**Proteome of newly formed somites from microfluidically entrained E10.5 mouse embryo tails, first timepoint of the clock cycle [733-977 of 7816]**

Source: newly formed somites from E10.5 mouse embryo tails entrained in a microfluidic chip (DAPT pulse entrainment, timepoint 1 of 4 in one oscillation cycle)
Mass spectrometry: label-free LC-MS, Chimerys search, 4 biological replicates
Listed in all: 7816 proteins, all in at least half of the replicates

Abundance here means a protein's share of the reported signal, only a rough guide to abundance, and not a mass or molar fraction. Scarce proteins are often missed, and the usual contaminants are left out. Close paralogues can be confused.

| gene | protein id | name | share (%) |
| --- | --- | --- | --- |
| Nxf1 | Q99JX7 | Nuclear RNA export factor 1 | 0.023 |
| Lonp1 | Q8CGK3 | Lon protease homolog, mitochondrial | 0.023 |
| Myo1b | Q7TQD7 | Myo1b protein | 0.023 |
| U2af1 | Q14C24 | MCG14259, isoform CRA_a | 0.023 |
| Hdgfl2 | Q3UMU9 | Hepatoma-derived growth factor-related protein 2 | 0.023 |
| Pdlim5 | Q8CI51 | PDZ and LIM domain protein 5 | 0.023 |
| Hsd17b4 | P51660 | Peroxisomal multifunctional enzyme type 2 | 0.023 |
| Dkc1 | Q9ESX5 | H/ACA ribonucleoprotein complex subunit DKC1 | 0.023 |
| Isyna1 | Q9JHU9 | Inositol-3-phosphate synthase 1 | 0.023 |
| Psmd7 | P26516 | 26S proteasome non-ATPase regulatory subunit 7 | 0.023 |
| Bsg | P18572 | Basigin | 0.023 |
| Celf1 | A0A0R4J0T5 | CUG triplet repeat, RNA binding protein 1, isoform CRA_b | 0.023 |
| Eif4g3 | A0A0N4SVL0 | Eukaryotic translation initiation factor 4 gamma 3 | 0.023 |
| Lrrc59 | Q922Q8 | Leucine-rich repeat-containing protein 59 | 0.023 |
| Rpn2 | Q3U505 | Putative uncharacterized protein | 0.023 |
| Anp32e | P97822 | Acidic leucine-rich nuclear phosphoprotein 32 family member E | 0.023 |
| Npepps | Q11011 | Puromycin-sensitive aminopeptidase | 0.023 |
| Lasp1 | Q543N3 | LIM and SH3 protein 1, isoform CRA_b | 0.023 |
| Ddx19a | Q61655 | ATP-dependent RNA helicase DDX19A | 0.023 |
| Wars1 | Q3U6U7 | Putative uncharacterized protein | 0.022 |
| Adprh | P54923 | ADP-ribosylhydrolase ARH1 | 0.022 |
| Tcea1 | P10711 | Transcription elongation factor A protein 1 | 0.022 |
| Prpf6 | Q91YR7 | Pre-mRNA-processing factor 6 | 0.022 |
| Kif2a | E0CZ72 | Kinesin-like protein | 0.022 |
| H1f10 | Q80ZM5 | H1 histone family, member X | 0.022 |
| Sugt1 | Q9CX34 | Protein SGT1 homolog | 0.022 |
| Rnh1 | A0A1B0GSG5 | Ribonuclease inhibitor | 0.022 |
| Ppp2r2a | Q571J7 | Serine/threonine-protein phosphatase 2A 55 kDa regulatory subunit B | 0.022 |
| Sap18b | E9Q317 | Histone deacetylase complex subunit SAP18 | 0.022 |
| Eif2a | Q8BJW6 | Eukaryotic translation initiation factor 2A | 0.022 |
| Mrrf | Q9D6S7 | Ribosome-recycling factor, mitochondrial | 0.022 |
| Cops2 | P61202 | COP9 signalosome complex subunit 2 | 0.022 |
| Glrx3 | Q9CQM9 | Glutaredoxin-3 | 0.022 |
| U2surp | Q6NV83 | U2 snRNP-associated SURP motif-containing protein | 0.022 |
| Ctnnd1 | P30999 | Catenin delta-1 | 0.022 |
| Atp5f1e | P56382 | ATP synthase F(1) complex subunit epsilon, mitochondrial | 0.022 |
| Dbi | Q4VWZ5 | Acyl-CoA-binding protein | 0.022 |
| Glod4 | Q9CPV4 | Glyoxalase domain-containing protein 4 | 0.022 |
| Usp47 | A0A1L1SV73 | Ubiquitin carboxyl-terminal hydrolase 47 | 0.022 |
| Agrn | M0QWP1 | Agrin | 0.022 |
| Eif4a2 | Q52KC1 | Eukaryotic translation initiation factor 4A2 | 0.022 |
| Sdhb | Q9CQA3 | Succinate dehydrogenase [ubiquinone] iron-sulfur subunit, mitochondrial | 0.022 |
| Ehd1 | Q8K1X5 | EH-domain containing 1 | 0.022 |
| Adnp | Q9Z103 | Activity-dependent neuroprotector homeobox protein | 0.022 |
| Lsm4 | Q9CY46 | LSM4 homolog, U6 small nuclear RNA associated (S. cerevisiae), isoform CRA_b | 0.022 |
| Farsa | Q8C0C7 | Phenylalanine--tRNA ligase alpha subunit | 0.022 |
| Pdhb | Q9D051 | Pyruvate dehydrogenase E1 component subunit beta, mitochondrial | 0.022 |
| Nat10 | Q8K224 | RNA cytidine acetyltransferase | 0.022 |
| Rbbp4 | Q60972 | Histone-binding protein RBBP4 | 0.022 |
| Sart3 | Q9JLI8 | Spliceosome associated factor 3, U4/U6 recycling protein | 0.022 |
| Ccdc43 | E9Q2S9 | Coiled-coil domain-containing protein 43 | 0.021 |
| Cpsf6 | H3BJW3 | Cleavage and polyadenylation-specificity factor subunit 6 | 0.021 |
| Snrpa | Q62189 | U1 small nuclear ribonucleoprotein A | 0.021 |
| Ldhb | P16125 | L-lactate dehydrogenase B chain | 0.021 |
| Sart1 | Q9Z315 | U4/U6.U5 tri-snRNP-associated protein 1 | 0.021 |
| Pnp | P23492 | Purine nucleoside phosphorylase | 0.021 |
| Usp7 | E9PXY8 | Ubiquitin carboxyl-terminal hydrolase 7 | 0.021 |
| Psap | Q3TWL8 | Putative uncharacterized protein | 0.021 |
| Supt6h | Q62383 | Transcription elongation factor SPT6 | 0.021 |
| Rcc1 | Q6PFB2 | Rcc1 protein | 0.021 |
| Cnot1 | Q6ZQ08 | CCR4-NOT transcription complex subunit 1 | 0.021 |
| Plaa | P27612 | Phospholipase A-2-activating protein | 0.021 |
| Dynll2 | Q9D0M5 | Dynein light chain 2, cytoplasmic | 0.021 |
| Rab1a | Q5SW88 | RAB1A, member RAS oncogene family | 0.021 |
| Gnb2 | P62880 | Guanine nucleotide-binding protein G(I)/G(S)/G(T) subunit beta-2 | 0.021 |
| Hsd17b10 | A2AFQ2 | 3-hydroxyacyl-CoA dehydrogenase type-2 | 0.021 |
| Etfb | Q9DCW4 | Electron transfer flavoprotein subunit beta | 0.021 |
| Erh | G3UW85 | Enhancer of rudimentary homolog | 0.021 |
| Dctn1 | O08788 | Dynactin subunit 1 | 0.021 |
| Ranbp3 | Q9CT10 | Ran-binding protein 3 | 0.021 |
| Gsto1 | O09131 | Glutathione S-transferase omega-1 | 0.021 |
| Rcn1 | Q05186 | Reticulocalbin-1 | 0.021 |
| Nup205 | Q6ZQG1 | MCG21756, isoform CRA_a | 0.021 |
| Slc3a2 | P10852 | Amino acid transporter heavy chain SLC3A2 | 0.021 |
| Ola1 | Q9CZ30 | Obg-like ATPase 1 | 0.021 |
| Dlst | Q9D2G2 | Dihydrolipoyllysine-residue succinyltransferase component of 2-oxoglutarate dehydrogenase complex, mitochondrial | 0.021 |
| Cdc42 | P60766 | Cell division control protein 42 homolog | 0.02 |
| Col18a1 | E9QPX1 | Collagen alpha-1(XVIII) chain | 0.02 |
| Psmb4 | P99026 | Proteasome subunit beta type-4 | 0.02 |
| Pak2 | Q8CIN4 | Serine/threonine-protein kinase PAK 2 | 0.02 |
| Elp2 | Q91WG4 | Elongator complex protein 2 | 0.02 |
| Tubb4b | P68372 | Tubulin beta-4B chain | 0.02 |
| Jpt2 | Q6PGH2 | Jupiter microtubule associated homolog 2 | 0.02 |
| Nif3l1 | Q9EQ80 | NIF3-like protein 1 | 0.02 |
| Ipo9 | Q91YE6 | Importin-9 | 0.02 |
| Zc3h15 | Q3TIV5 | Zinc finger CCCH domain-containing protein 15 | 0.02 |
| Larp7 | Q05CL8 | La-related protein 7 | 0.02 |
| Gm10073 | E9Q3T0 | Uncharacterized protein | 0.02 |
| Vps35 | Q9EQH3 | Vacuolar protein sorting-associated protein 35 | 0.02 |
| Csnk2b | N0E4C0 | Casein kinase II subunit beta | 0.02 |
| Tra2a | E9QP00 | Transformer-2 protein homolog alpha | 0.02 |
| Ube2i | P63280 | SUMO-conjugating enzyme UBC9 | 0.02 |
| Ccar1 | Q8CH18 | Cell division cycle and apoptosis regulator protein 1 | 0.02 |
| Ak2 | Q9WTP6 | Adenylate kinase 2, mitochondrial | 0.02 |
| Dis3 | Q9CSH3 | Exosome complex exonuclease RRP44 | 0.02 |
| Sumo2 | P61957 | Small ubiquitin-related modifier 2 | 0.02 |
| Srp68 | Q8BMA6 | Signal recognition particle subunit SRP68 | 0.02 |
| Pdcd5 | Q564F6 | Programmed cell death protein 5 | 0.02 |
| Unk | Q8BL48 | RING finger protein unkempt homolog | 0.02 |
| Hmgcs1 | Q3UWQ9 | Putative uncharacterized protein | 0.02 |
| Rab11b | A0A068BFR3 | RAS oncogene family protein | 0.019 |
| Srsf6 | Q3TWW8 | Serine/arginine-rich splicing factor 6 | 0.019 |
| Dlat | Q8BMF4 | Dihydrolipoyllysine-residue acetyltransferase component of pyruvate dehydrogenase complex, mitochondrial | 0.019 |
| Lima1 | Q9ERG0 | LIM domain and actin-binding protein 1 | 0.019 |
| Mtx1 | F7C846 | Metaxin-1 | 0.019 |
| U2af2 | P26369 | Splicing factor U2AF 65 kDa subunit | 0.019 |
| Ahctf1 | Q8CJF7 | Protein ELYS | 0.019 |
| Mdn1 | A2ANY6 | Midasin | 0.019 |
| Acat3 | Q80X81 | Acetyl-Coenzyme A acetyltransferase 3 | 0.019 |
| Dnm2 | Q3TCR7 | Dynamin-2 | 0.019 |
| Ilk | O55222 | Scaffold protein ILK | 0.019 |
| Rab7a | P51150 | Ras-related protein Rab-7a | 0.019 |
| Gnai2 | P08752 | Guanine nucleotide-binding protein G(i) subunit alpha-2 | 0.019 |
| Hook3 | Q8BUK6 | Protein Hook homolog 3 | 0.019 |
| Eif4e | Q3TK95 | Putative uncharacterized protein | 0.019 |
| Psmd8 | Q9CX56 | 26S proteasome non-ATPase regulatory subunit 8 | 0.019 |
| Mthfd1l | Q3V3R1 | Monofunctional C1-tetrahydrofolate synthase, mitochondrial | 0.019 |
| Hadh | Q61425 | Hydroxyacyl-coenzyme A dehydrogenase, mitochondrial | 0.019 |
| Rab35 | Q6PHN9 | Ras-related protein Rab-35 | 0.019 |
| Pdcd6ip | Q9WU78 | Programmed cell death 6-interacting protein | 0.019 |
| Cul4b | A2A432 | Cullin-4B | 0.019 |
| Tomm70a | Q80TT4 | MKIAA0719 protein | 0.019 |
| Actr2 | P61161 | Actin-related protein 2 | 0.019 |
| Hmgn2 | F6W687 | Non-histone chromosomal protein HMG-17 | 0.019 |
| Edc4 | G5E896 | Enhancer of mRNA decapping 4, isoform CRA_b | 0.019 |
| Tbca | Q5I0U7 | Tubulin-specific chaperone A | 0.019 |
| Galk1 | Q80UL3 | Galactokinase 1 | 0.019 |
| Basp1 | Q91XV3 | Brain acid soluble protein 1 | 0.019 |
| Ap2m1 | Q5FWI9 | Adaptor protein complex AP-2, mu1 | 0.019 |
| Dnajc13 | G3X922 | DnaJ heat shock protein family (Hsp40) member C13 | 0.019 |
| Btf3 | Q64152 | Transcription factor BTF3 | 0.019 |
| Capza1 | Q3UAS2 | Putative uncharacterized protein | 0.019 |
| Arpc3 | Q9JM76 | Actin-related protein 2/3 complex subunit 3 | 0.019 |
| Cnpy2 | Q9QXT0 | Protein canopy homolog 2 | 0.019 |
| Pin4 | Q9CWW6 | Peptidyl-prolyl cis-trans isomerase NIMA-interacting 4 | 0.019 |
| Prpf40a | Q9R1C7 | Pre-mRNA-processing factor 40 homolog A | 0.019 |
| Cops5 | O35864 | COP9 signalosome complex subunit 5 | 0.018 |
| Psme3 | P61290 | Proteasome activator complex subunit 3 | 0.018 |
| Xpo5 | Q924C1 | Exportin-5 | 0.018 |
| Hmga1 | Q3TE85 | Putative uncharacterized protein | 0.018 |
| Dsp | E9Q557 | Desmoplakin | 0.018 |
| Pdap1 | B2RTB0 | PDGFA associated protein 1 | 0.018 |
| Rnf213 | E9Q555 | E3 ubiquitin-protein ligase RNF213 | 0.018 |
| Cars1 | Q9ER72 | Cysteine--tRNA ligase, cytoplasmic | 0.018 |
| Manf | Q9CXI5 | Mesencephalic astrocyte-derived neurotrophic factor | 0.018 |
| Hint1 | P70349 | Adenosine 5'-monophosphoramidase HINT1 | 0.018 |
| Pus7l | Q8CE46 | Pseudouridylate synthase PUS7L | 0.018 |
| Dctn2 | Q3TPZ5 | Dynactin 2 | 0.018 |
| Vapa | Q9WV55 | Vesicle-associated membrane protein-associated protein A | 0.018 |
| Uso1 | Q9Z1Z0 | General vesicular transport factor p115 | 0.018 |
| Eif5a2 | Q8BGY2 | Eukaryotic translation initiation factor 5A-2 | 0.018 |
| Pds5a | E9QPI5 | Sister chromatid cohesion protein PDS5 homolog A | 0.018 |
| Rps15 | P62843 | Small ribosomal subunit protein uS19 | 0.018 |
| Srp54 | P14576 | Signal recognition particle subunit SRP54 | 0.018 |
| Rcn2 | Q3TE95 | Putative uncharacterized protein | 0.018 |
| Cox6c | Q9CPQ1 | Cytochrome c oxidase subunit 6C | 0.018 |
| Snrpa1 | P57784 | U2 small nuclear ribonucleoprotein A' | 0.018 |
| Cherp | G5E8I8 | Calcium homeostasis endoplasmic reticulum protein | 0.018 |
| Pdcd11 | Q6NS46 | Protein RRP5 homolog | 0.018 |
| Hnrnpdl | D3YTQ3 | Heterogeneous nuclear ribonucleoprotein D-like | 0.018 |
| Ewsr1 | Q5SUS9 | RNA-binding protein EWS | 0.018 |
| Macf1 | B1ARU1 | Microtubule-actin cross-linking factor 1 | 0.018 |
| Elmo2 | Q8BHL5 | Engulfment and cell motility protein 2 | 0.018 |
| Dcakd | Q8BHC4 | Dephospho-CoA kinase domain-containing protein | 0.018 |
| Metap2 | Q3UI33 | Methionine aminopeptidase 2 | 0.018 |
| Snx1 | Q3U4S1 | Putative uncharacterized protein | 0.018 |
| Sh3bgrl | Q9JJU8 | Adapter Sh3bgrl | 0.018 |
| Naa50 | Q6PGB6 | N-alpha-acetyltransferase 50 | 0.018 |
| mKIAA0617 | Q6ZQ84 | MKIAA0617 protein | 0.018 |
| Tp53bp1 | P70399 | TP53-binding protein 1 | 0.018 |
| Nmral1 | Q8K2T1 | NmrA-like family domain-containing protein 1 | 0.018 |
| Snrpd1 | P62315 | Small nuclear ribonucleoprotein Sm D1 | 0.018 |
| Atxn2l | A0A0U1RPL0 | Ataxin-2-like protein | 0.018 |
| Tpm2 | A2AIM4 | Tropomyosin beta chain | 0.018 |
| Ddost | O54734 | Dolichyl-diphosphooligosaccharide--protein glycosyltransferase 48 kDa subunit | 0.018 |
| Suclg1 | Q9WUM5 | Succinate--CoA ligase [ADP/GDP-forming] subunit alpha, mitochondrial | 0.018 |
| Ctbp2 | P56546 | C-terminal-binding protein 2 | 0.018 |
| Pdlim4 | P70271 | PDZ and LIM domain protein 4 | 0.017 |
| Zfp638 | A0A0N4SV80 | Zinc finger protein 638 | 0.017 |
| Prps1l3 | G3UXL2 | Phosphoribosyl pyrophosphate synthetase 1-like 3 | 0.017 |
| Pfdn2 | O70591 | Prefoldin subunit 2 | 0.017 |
| Srp72 | F8VQC1 | Signal recognition particle subunit SRP72 | 0.017 |
| Psme1 | P97371 | Proteasome activator complex subunit 1 | 0.017 |
| Sec23a | Q01405 | Protein transport protein Sec23A | 0.017 |
| Hadhb | Q99JY0 | Trifunctional enzyme subunit beta, mitochondrial | 0.017 |
| Prdx4 | O08807 | Peroxiredoxin-4 | 0.017 |
| Htatsf1 | Q8BGC0 | 17S U2 SnRNP complex component HTATSF1 | 0.017 |
| G6pdx | Q00612 | Glucose-6-phosphate 1-dehydrogenase X | 0.017 |
| Map1b | P14873 | Microtubule-associated protein 1B | 0.017 |
| Grpel1 | Q3UTB8 | GrpE protein homolog | 0.017 |
| Ctnnbl1 | Q3UJX2 | Putative uncharacterized protein | 0.017 |
| Slc2a3 | P32037 | Solute carrier family 2, facilitated glucose transporter member 3 | 0.017 |
| Txlna | Q3UD58 | Putative uncharacterized protein | 0.017 |
| Tubb6 | Q922F4 | Tubulin beta-6 chain | 0.017 |
| Pgm1 | Q66JR7 | Pgm2 protein | 0.017 |
| Aldh7a1 | Q9DBF1 | Alpha-aminoadipic semialdehyde dehydrogenase | 0.017 |
| Acads | Q07417 | Short-chain specific acyl-CoA dehydrogenase, mitochondrial | 0.017 |
| Ppp1r12a | Q9DBR7 | Protein phosphatase 1 regulatory subunit 12A | 0.017 |
| Kif15 | Q6P9L6 | Kinesin-like protein KIF15 | 0.017 |
| Gtpbp4 | Q99ME9 | GTP-binding protein 4 | 0.017 |
| C1qbp | Q8R5L1 | Complement component 1 Q subcomponent-binding protein, mitochondrial | 0.017 |
| Adss2 | P46664 | Adenylosuccinate synthetase isozyme 2 | 0.017 |
| Naa10 | Q540H0 | N-acetyltransferase ARD1 homolog (S. cerevisiae), isoform CRA_e | 0.017 |
| Eif3j2 | Q66JS6 | Eukaryotic translation initiation factor 3 subunit J-B | 0.017 |
| Cpsf1 | Q9EPU4 | Cleavage and polyadenylation specificity factor subunit 1 | 0.017 |
| Ythdf3 | Q8BYK6 | YTH domain-containing family protein 3 | 0.017 |
| Bud31 | Q6PGH1 | Protein BUD31 homolog | 0.017 |
| Ipo4 | Q8VI75 | Importin-4 | 0.017 |
| Pcnp | Q6P8I4 | PEST proteolytic signal-containing nuclear protein | 0.016 |
| Acaca | Q5SWU9 | Acetyl-CoA carboxylase 1 | 0.016 |
| Gatad2b | Q8VHR5 | Transcriptional repressor p66-beta | 0.016 |
| Pycr2 | Q3TMZ1 | Pyrroline-5-carboxylate reductase | 0.016 |
| Ide | Q8CGB9 | Insulin degrading enzyme | 0.016 |
| Cox5b-ps | Q9D881 | Cytochrome c oxidase subunit 5B, mitochondrial | 0.016 |
| Chordc1 | Q9D1P4 | Cysteine and histidine-rich domain-containing protein 1 | 0.016 |
| Fhl1 | A2AEX6 | Four and a half LIM domains protein 1 | 0.016 |
| Snu13 | Q9D0T1 | NHP2-like protein 1 | 0.016 |
| Elp3 | Q9CZX0 | Elongator complex protein 3 | 0.016 |
| Pmpcb | Q9CXT8 | Mitochondrial-processing peptidase subunit beta | 0.016 |
| Tfrc | Q62351 | Transferrin receptor protein 1 | 0.016 |
| Nup107 | Q8BH74 | Nuclear pore complex protein Nup107 | 0.016 |
| Cask | O70589 | Peripheral plasma membrane protein CASK | 0.016 |
| Aprt | P08030 | Adenine phosphoribosyltransferase | 0.016 |
| Wbp11 | Q3U6Q1 | Putative uncharacterized protein | 0.016 |
| Plrg1 | Q922V4 | Pleiotropic regulator 1 | 0.016 |
| Ddx42 | Q810A7 | ATP-dependent RNA helicase DDX42 | 0.016 |
| Adk | P55264 | Adenosine kinase | 0.016 |
| Cdk11b | P24788 | Cyclin-dependent kinase 11B | 0.016 |
| Ppm1g | Q61074 | Protein phosphatase 1G | 0.016 |
| Casp3 | P70677 | Caspase-3 | 0.016 |
| Cndp2 | Q9D1A2 | Cytosolic non-specific dipeptidase | 0.016 |
| Pspc1 | Q8R326 | Paraspeckle component 1 | 0.016 |
| Gna13 | P27601 | Guanine nucleotide-binding protein subunit alpha-13 | 0.016 |
| Por | P37040 | NADPH--cytochrome P450 reductase | 0.016 |
| Lrrc47 | E9PV22 | Leucine-rich repeat-containing protein 47 | 0.016 |
| Rps6ka3 | P18654 | Ribosomal protein S6 kinase alpha-3 | 0.016 |
| Cbx1 | P83917 | Chromobox protein homolog 1 | 0.016 |
| Phf6 | Q9D4J7 | PHD finger protein 6 | 0.016 |
| Brd4 | Q3UH70 | Bromodomain-containing protein 4 | 0.016 |
| Kpna2 | Q52L97 | Importin subunit alpha | 0.016 |
| Pygb | Q3V3U0 | Alpha-1,4 glucan phosphorylase | 0.016 |
| Rrp1b | Q91YK2 | Ribosomal RNA processing protein 1 homolog B | 0.016 |
| Syne2 | Q6ZWQ0 | Nesprin-2 | 0.016 |
| Dnpep | Q3TVK3 | Aspartyl aminopeptidase | 0.016 |
| Nrd1 | A2A9Q2 | Nardilysin, N-arginine dibasic convertase, NRD convertase 1 | 0.016 |